== pslE – PslE in Pseudomonas aeruginosa ==

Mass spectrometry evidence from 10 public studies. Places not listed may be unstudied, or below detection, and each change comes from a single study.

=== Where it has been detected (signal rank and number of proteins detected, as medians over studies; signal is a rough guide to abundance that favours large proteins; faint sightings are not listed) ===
cultured cells [no. 530 of 3300 (7 studies, 290 to 950)]
cultured cells (Pseudomonas aeruginosa with Pseudomonas phage WCHPA-P1) [no. 570 of 3400 (1 study)]
cultured cells (Pseudomonas aeruginosa with Pseudomonas phage phiKZ) [no. 1000 of 3000 (2 studies, 560 to 1500)]
intracellular in epithelial cells (Pseudomonas aeruginosa with Homo sapiens) [no. 1300 of 4200 (1 study)]

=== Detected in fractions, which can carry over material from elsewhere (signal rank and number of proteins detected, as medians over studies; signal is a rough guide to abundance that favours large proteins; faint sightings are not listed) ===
cultured cells, extracellular vesicles [no. 190 of 1200 (1 study)]

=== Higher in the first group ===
carbenicillin (4 h) vs untreated 4 h control, in Pseudomonas aeruginosa clinical isolate LESB58 grown in cation-adjusted Mueller-Hinton broth: 2.4× (n=4)